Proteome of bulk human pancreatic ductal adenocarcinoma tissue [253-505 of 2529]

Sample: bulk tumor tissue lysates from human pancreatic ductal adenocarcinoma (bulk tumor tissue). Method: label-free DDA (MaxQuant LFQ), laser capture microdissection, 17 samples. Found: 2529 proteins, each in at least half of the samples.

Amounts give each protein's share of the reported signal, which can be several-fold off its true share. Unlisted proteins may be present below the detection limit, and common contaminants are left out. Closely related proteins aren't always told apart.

gene	accession	protein_name	share (ppm)	detected_in
YWHAQ	P27348	14-3-3 protein theta	450	17/17
ALDH2	P05091	Aldehyde dehydrogenase, mitochondrial	450	17/17
CNN1	P51911	Calponin-1	450	17/17
RPN1	P04843	Dolichyl-diphosphooligosaccharide--protein glycosyltransferase subunit 1	450	17/17
USP29	Q9HBJ7	Ubiquitin carboxyl-terminal hydrolase 29	440	16/17
FBLN2	P98095	Fibulin-2	440	17/17
PRDX3	P30048	Thioredoxin-dependent peroxide reductase, mitochondrial	440	17/17
HADHA	P40939	Trifunctional enzyme subunit alpha, mitochondrial	440	17/17
CSTB	P04080	Cystatin-B	440	17/17
PDLIM7	Q9NR12	PDZ and LIM domain protein 7	430	17/17
STAT1/STAT4	P42224	Signal transducer and activator of transcription 1-alpha/beta	430	17/17
CAT	P04040	Catalase	430	17/17
CNN2	Q99439	Calponin-2	430	17/17
LGALS3BP	Q08380	Galectin-3-binding protein	430	17/17
COL4A2	P08572	Collagen alpha-2(IV) chain	430	17/17
CAPNS1/CAPNS2	P04632	Calpain small subunit 1	420	17/17
APOA4	P06727	Apolipoprotein A-IV	420	17/17
AKR1A1	P14550	Aldo-keto reductase family 1 member A1	420	17/17
LAMB1	P07942	Laminin subunit beta-1	420	17/17
SERPINA3	P01011	Alpha-1-antichymotrypsin	410	17/17
XRCC5	P13010	X-ray repair cross-complementing protein 5	410	17/17
SERPINC1	P01008	Antithrombin-III	410	17/17
PRDX5	P30044	Peroxiredoxin-5, mitochondrial	400	17/17
IDH1	O75874	Isocitrate dehydrogenase [NADP] cytoplasmic	400	17/17
SOD1	P00441	Superoxide dismutase [Cu-Zn]	400	17/17
LPP	Q93052	Lipoma-preferred partner	400	17/17
DDX39B	Q13838	Spliceosome RNA helicase DDX39B	400	17/17
SYNCRIP	O60506	Heterogeneous nuclear ribonucleoprotein Q	400	17/17
PDCD6IP	Q8WUM4	Programmed cell death 6-interacting protein	400	17/17
GSTO1	P78417	Glutathione S-transferase omega-1	390	17/17
COPB2	P35606	Coatomer subunit beta'	390	17/17
TPP1	O14773	Tripeptidyl-peptidase 1	390	17/17
PDLIM1	O00151	PDZ and LIM domain protein 1	390	17/17
SAMHD1	Q9Y3Z3	Deoxynucleoside triphosphate triphosphohydrolase SAMHD1	390	17/17
SND1	Q7KZF4	Staphylococcal nuclease domain-containing protein 1	390	17/17
RPS3	P23396	Small ribosomal subunit protein uS3	390	17/17
PRKCSH	P14314	Glucosidase 2 subunit beta	380	17/17
H1-5	P16401	Histone H1.5	380	17/17
PSME1	Q06323	Proteasome activator complex subunit 1	380	17/17
COMP	P49747	Cartilage oligomeric matrix protein	380	17/17
HNRNPM	P52272	Heterogeneous nuclear ribonucleoprotein M	380	17/17
CAPN2	P17655	Calpain-2 catalytic subunit	370	17/17
ACO2	Q99798	Aconitate hydratase, mitochondrial	370	17/17
PABPC1/PABPC1L	P11940	Polyadenylate-binding protein 1	370	17/17
CCT8	P50990	T-complex protein 1 subunit theta	370	17/17
TNS1	Q9HBL0	Tensin-1	370	17/17
PEBP1	P30086	Phosphatidylethanolamine-binding protein 1	370	17/17
INS/INS-IGF2	P01308	Insulin	370	15/17
TYMP	P19971	Thymidine phosphorylase	360	17/17
HNRNPL	P14866	Heterogeneous nuclear ribonucleoprotein L	360	17/17
RAB7A	P51149	Ras-related protein Rab-7a	360	17/17
PLG/PLGLB1/PLGLA	P00747	Plasminogen	360	17/17
IGKV2-40/IGKV2D-40/IGKV2-28/…	A0A087WW87	Immunoglobulin kappa variable 2-40	360	17/17
AHCY	P23526	Adenosylhomocysteinase	360	17/17
LGALS4	P56470	Galectin-4	360	17/17
TXN	P10599	Thioredoxin	360	17/17
OGN	P20774	Mimecan	350	17/17
IGHA2	P0DOX2	Immunoglobulin alpha-2 heavy chain	350	17/17
CBR1	P16152	Carbonyl reductase [NADPH] 1	350	17/17
HNRNPC	P07910	Heterogeneous nuclear ribonucleoproteins C1/C2	350	17/17
GNB1/GNB3	P62873	Guanine nucleotide-binding protein G(I)/G(S)/G(T) subunit beta-1	350	17/17
COL3A1	P02461	Collagen alpha-1(III) chain	340	17/17
SEPTIN7/SEPTIN14	Q16181	Septin-7	340	17/17
DSTN	P60981	Destrin	340	15/17
RPL6	Q02878	Large ribosomal subunit protein eL6	340	17/17
CAPN1	P07384	Calpain-1 catalytic subunit	340	17/17
AEBP1	Q8IUX7	Adipocyte enhancer-binding protein 1	340	17/17
ARHGDIB	P52566	Rho GDP-dissociation inhibitor 2	340	17/17
YWHAG	P61981	14-3-3 protein gamma	340	17/17
CNDP2	Q96KP4	Cytosolic non-specific dipeptidase	340	17/17
TUBB8	Q3ZCM7	Tubulin beta-8 chain	340	15/17
RPS9	P46781	Small ribosomal subunit protein uS4	330	17/17
RPL5	P46777	Large ribosomal subunit protein uL18	330	17/17
RAB6A	P20340	Ras-related protein Rab-6A	330	17/17
NAMPT	P43490	Nicotinamide phosphoribosyltransferase	330	17/17
C4BPA	P04003	C4b-binding protein alpha chain	320	17/17
MAP4	P27816	Microtubule-associated protein 4	320	17/17
S100A10	P60903	Protein S100-A10	320	17/17
RAB1B/RAB1C	Q9H0U4	Ras-related protein Rab-1B	320	17/17
CCT3	P49368	T-complex protein 1 subunit gamma	320	17/17
SOD2	P04179	Superoxide dismutase [Mn], mitochondrial	320	17/17
SRSF3	P84103	Serine/arginine-rich splicing factor 3	320	17/17
HNRNPA3	P51991	Heterogeneous nuclear ribonucleoprotein A3	310	17/17
CA2	P00918	Carbonic anhydrase 2	310	17/17
SQOR	Q9Y6N5	Sulfide:quinone oxidoreductase, mitochondrial	310	17/17
PGM1	P36871	Phosphoglucomutase-1	310	17/17
ITIH2	P19823	Inter-alpha-trypsin inhibitor heavy chain H2	310	17/17
PML	P29590	Protein PML	310	17/17
NPEPPS/NPEPPSL1	P55786	Puromycin-sensitive aminopeptidase	310	17/17
PHB1	P35232	Prohibitin 1	310	17/17
RTN4	Q9NQC3	Reticulon-4	310	17/17
CORO1A	P31146	Coronin-1A	310	17/17
ILF3	Q12906	Interleukin enhancer-binding factor 3	310	17/17
YWHAB	P31946	14-3-3 protein beta/alpha	310	17/17
LRP1	Q07954	Prolow-density lipoprotein receptor-related protein 1	300	17/17
F13A1	P00488	Coagulation factor XIII A chain	300	17/17
APCS	P02743	Serum amyloid P-component	300	17/17
SLC4A2/SLC4A3	P04920	Anion exchange protein 2	300	15/17
EIF3C/EIF3CL	Q99613	Eukaryotic translation initiation factor 3 subunit C	300	17/17
PTBP1	P26599	Polypyrimidine tract-binding protein 1	300	17/17
ARPC5	O15511	Actin-related protein 2/3 complex subunit 5	300	17/17
RPLP0/RPLP0P6	P05388	Large ribosomal subunit protein uL10	300	17/17
GCG	P01275	Pro-glucagon	300	15/17
RPS12	P25398	Small ribosomal subunit protein eS12	290	17/17
RAN	P62826	GTP-binding nuclear protein Ran	290	17/17
STIP1	P31948	Stress-induced-phosphoprotein 1	290	17/17
ARPC4	P59998	Actin-related protein 2/3 complex subunit 4	290	17/17
RPS4X	P62701	Small ribosomal subunit protein eS4, X isoform	290	17/17
FHL2	Q14192	Four and a half LIM domains protein 2	290	15/17
PRKG1	Q13976	cGMP-dependent protein kinase 1	290	16/17
COPG1	Q9Y678	Coatomer subunit gamma-1	290	17/17
ITGB1	P05556	Integrin beta-1	290	17/17
MUC5AC	P98088	Mucin-5AC	290	16/17
NID2	Q14112	Nidogen-2	290	17/17
NID1	P14543	Nidogen-1	280	17/17
CAND1	Q86VP6	Cullin-associated NEDD8-dissociated protein 1	280	17/17
UQCRC2	P22695	Cytochrome b-c1 complex subunit 2, mitochondrial	280	17/17
RPL7A	P62424	Large ribosomal subunit protein eL8	280	17/17
UGP2	Q16851	UTP--glucose-1-phosphate uridylyltransferase	280	17/17
SEPTIN11	Q9NVA2	Septin-11	280	17/17
PRDX4	Q13162	Peroxiredoxin-4	280	17/17
FSCN1	Q16658	Fascin	280	17/17
HYOU1	Q9Y4L1	Hypoxia up-regulated protein 1	280	17/17
LYZ	P61626	Lysozyme C	280	17/17
EZR	P15311	Ezrin	280	17/17
CTNNA1/CTNNA2/CTNNA3	P35221	Catenin alpha-1	270	17/17
VAT1	Q99536	Synaptic vesicle membrane protein VAT-1 homolog	270	17/17
HDLBP	Q00341	Vigilin	270	17/17
G6PD	P11413	Glucose-6-phosphate 1-dehydrogenase	270	17/17
RPL12	P30050	Large ribosomal subunit protein uL11	270	17/17
DHX9	Q08211	ATP-dependent RNA helicase A	270	17/17
CALU	O43852	Calumenin	270	17/17
LTBP1	Q14766	Latent-transforming growth factor beta-binding protein 1	270	17/17
CCT2	P78371	T-complex protein 1 subunit beta	270	17/17
RPL22	P35268	Large ribosomal subunit protein eL22	270	17/17
TCP1	P17987	T-complex protein 1 subunit alpha	270	17/17
DDX17	Q92841	Probable ATP-dependent RNA helicase DDX17	270	17/17
CCT7	Q99832	T-complex protein 1 subunit eta	270	17/17
PDLIM3	Q53GG5	PDZ and LIM domain protein 3	260	17/17
WARS1	P23381	Tryptophan--tRNA ligase, cytoplasmic	260	17/17
LMAN1	P49257	Protein ERGIC-53	260	17/17
HLA-B	P01889	HLA class I histocompatibility antigen, B alpha chain	260	17/17
ACADVL	P49748	Very long-chain specific acyl-CoA dehydrogenase, mitochondrial	260	17/17
LDHB	P07195	L-lactate dehydrogenase B chain	260	17/17
PGD	P52209	6-phosphogluconate dehydrogenase, decarboxylating	260	17/17
NPM1	P06748	Nucleophosmin	260	17/17
CD59	P13987	CD59 glycoprotein	260	15/17
LMNB2	Q03252	Lamin-B2	260	17/17
RNPEP	Q9H4A4	Aminopeptidase B	260	17/17
EIF5A/EIF5AL1/EIF5A2	P63241	Eukaryotic translation initiation factor 5A-1	260	17/17
NAPA/NAPB	P54920	Alpha-soluble NSF attachment protein	260	17/17
TMED10	P49755	Transmembrane emp24 domain-containing protein 10	260	17/17
SET	Q01105	Protein SET	260	17/17
RPL4	P36578	Large ribosomal subunit protein uL4	250	17/17
PLIN3	O60664	Perilipin-3	250	17/17
LCN2	P80188	Neutrophil gelatinase-associated lipocalin	250	17/17
ZYX	Q15942	Zyxin	250	17/17
ARHGAP1	Q07960	Rho GTPase-activating protein 1	250	17/17
SFPQ	P23246	Splicing factor, proline- and glutamine-rich	250	17/17
SEC31A	O94979	Protein transport protein Sec31A	250	17/17
KIF5B/KIF5C/KIF5A	P33176	Kinesin-1 heavy chain	250	17/17
LTA4H	P09960	Leukotriene A-4 hydrolase	250	17/17
FABP5/FABP5P3	Q01469	Fatty acid-binding protein 5	250	16/17
MRPL3	P09001	Large ribosomal subunit protein uL3m	240	10/17
RPL30	P62888	Large ribosomal subunit protein eL30	240	17/17
PSMA6	P60900	Proteasome subunit alpha type-6	240	17/17
CORO1C/CORO6	Q9ULV4	Coronin-1C	240	17/17
UQCRC1	P31930	Cytochrome b-c1 complex subunit 1, mitochondrial	240	17/17
LRRC59	Q96AG4	Leucine-rich repeat-containing protein 59	240	17/17
CNN3	Q15417	Calponin-3	240	17/17
FASN	P49327	Fatty acid synthase	240	17/17
RPN2	P04844	Dolichyl-diphosphooligosaccharide--protein glycosyltransferase subunit 2	240	17/17
VARS1	P26640	Valine--tRNA ligase	240	17/17
MYO1C	O00159	Unconventional myosin-Ic	240	17/17
HADHB	P55084	Trifunctional enzyme subunit beta, mitochondrial	230	17/17
IGLC3/IGLC2/IGLC6	P0DOY3	Immunoglobulin lambda constant 3	230	17/17
RPS2	P15880	Small ribosomal subunit protein uS5	230	17/17
ACAA2	P42765	3-ketoacyl-CoA thiolase, mitochondrial	230	17/17
GARS1	P41250	Glycine--tRNA ligase	230	17/17
AGR2	O95994	Anterior gradient protein 2 homolog	230	17/17
DYNLL1	P63167	Dynein light chain 1, cytoplasmic	230	17/17
RAP1B/RAP1BL	P61224	Ras-related protein Rap-1b	230	17/17
RPS16	P62249	Small ribosomal subunit protein uS9	230	17/17
CCT5	P48643	T-complex protein 1 subunit epsilon	230	17/17
FKBP1A	P62942	Peptidyl-prolyl cis-trans isomerase FKBP1A	230	17/17
TTR	P02766	Transthyretin	230	17/17
DARS1	P14868	Aspartate--tRNA ligase, cytoplasmic	230	17/17
GPX1	P07203	Glutathione peroxidase 1	230	17/17
JCHAIN	P01591	Immunoglobulin J chain	230	16/17
SLC25A3	Q00325	Solute carrier family 25 member 3	230	17/17
AP2B1	P63010	AP-2 complex subunit beta	230	17/17
MAPRE1	Q15691	Microtubule-associated protein RP/EB family member 1	230	17/17
PPP1CA	P62136	Serine/threonine-protein phosphatase PP1-alpha catalytic subunit	220	17/17
C9	P02748	Complement component C9	220	17/17
COPB1	P53618	Coatomer subunit beta	220	17/17
HNRNPUL2	Q1KMD3	Heterogeneous nuclear ribonucleoprotein U-like protein 2	220	17/17
ERH	P84090	Enhancer of rudimentary homolog	220	17/17
GFPT1	Q06210	Glutamine--fructose-6-phosphate aminotransferase [isomerizing] 1	220	17/17
ATP2A2	P16615	Sarcoplasmic/endoplasmic reticulum calcium ATPase 2	220	17/17
RHOA	P61586	Transforming protein RhoA	220	17/17
GSR	P00390	Glutathione reductase, mitochondrial	220	17/17
F2	P00734	Prothrombin	220	17/17
CYB5R3	P00387	NADH-cytochrome b5 reductase 3	220	17/17
NIBAN2	Q96TA1	Protein Niban 2	220	17/17
ATIC	P31939	Bifunctional purine biosynthesis protein ATIC	220	17/17
EPRS1	P07814	Bifunctional glutamate/proline--tRNA ligase	220	17/17
IMMT	Q16891	MICOS complex subunit MIC60	220	17/17
FBLN5	Q9UBX5	Fibulin-5	210	17/17
RAB2A	P61019	Ras-related protein Rab-2A	210	17/17
DSP	P15924	Desmoplakin	210	17/17
MYL9	P24844	Myosin regulatory light polypeptide 9	210	17/17
CCT6A	P40227	T-complex protein 1 subunit zeta	210	17/17
CAVIN1	Q6NZI2	Caveolae-associated protein 1	210	17/17
HSPA4	P34932	Heat shock 70 kDa protein 4	210	17/17
AHSG	P02765	Alpha-2-HS-glycoprotein	210	17/17
PPA1	Q15181	Inorganic pyrophosphatase	210	17/17
EIF2S3/EIF2S3B	P41091	Eukaryotic translation initiation factor 2 subunit 3	210	17/17
PRTN3	P24158	Myeloblastin	210	17/17
RMDN3	Q96TC7	Regulator of microtubule dynamics protein 3	210	15/17
ALDH9A1	P49189	4-trimethylaminobutyraldehyde dehydrogenase	210	17/17
CTNND1	O60716	Catenin delta-1	200	17/17
DLD	P09622	Dihydrolipoyl dehydrogenase, mitochondrial	200	17/17
H2AZ2/H2AZ1	Q71UI9	Histone H2A.V	200	17/17
MACROH2A1	O75367	Core histone macro-H2A.1	200	17/17
ERP29	P30040	Endoplasmic reticulum resident protein 29	200	17/17
UGGT1	Q9NYU2	UDP-glucose:glycoprotein glucosyltransferase 1	200	17/17
ADH1B/ADH4	P00325	All-trans-retinol dehydrogenase [NAD(+)] ADH1B	200	15/17
CMPK1	P30085	UMP-CMP kinase	200	17/17
RPS8	P62241	Small ribosomal subunit protein eS8	200	17/17
RAB11B/RAB11A	Q15907	Ras-related protein Rab-11B	200	17/17
NONO	Q15233	Non-POU domain-containing octamer-binding protein	200	17/17
PNP	P00491	Purine nucleoside phosphorylase	200	17/17
PSMB8	P28062	Proteasome subunit beta type-8	200	17/17
HNRNPF	P52597	Heterogeneous nuclear ribonucleoprotein F	200	17/17
SDHA	P31040	Succinate dehydrogenase [ubiquinone] flavoprotein subunit, mitochondrial	200	17/17
USO1	O60763	General vesicular transport factor p115	200	17/17
PHB2	Q99623	Prohibitin-2	200	17/17
LMCD1	Q9NZU5	LIM and cysteine-rich domains protein 1	200	17/17
ETFA	P13804	Electron transfer flavoprotein subunit alpha, mitochondrial	200	17/17
UGDH	O60701	UDP-glucose 6-dehydrogenase	200	17/17
PFKP	Q01813	ATP-dependent 6-phosphofructokinase, platelet type	200	17/17
TRMT10C	Q7L0Y3	tRNA methyltransferase 10 homolog C	200	9/17
DPT	Q07507	Dermatopontin	190	17/17
C1QC	P02747	Complement C1q subcomponent subunit C	190	17/17
ECHS1	P30084	Enoyl-CoA hydratase, mitochondrial	190	17/17
RPS6	P62753	Small ribosomal subunit protein eS6	190	17/17
JUP	P14923	Junction plakoglobin	190	17/17
S100A6	P06703	Protein S100-A6	190	17/17
AKAP12	Q02952	A-kinase anchor protein 12	190	17/17
DMBT1	Q9UGM3	Scavenger receptor cysteine-rich domain-containing protein DMBT1	190	14/17
SRSF1	Q07955	Serine/arginine-rich splicing factor 1	190	17/17
KTN1/MARF1	Q86UP2	Kinectin	190	17/17
KPNB1	Q14974	Importin subunit beta-1	190	17/17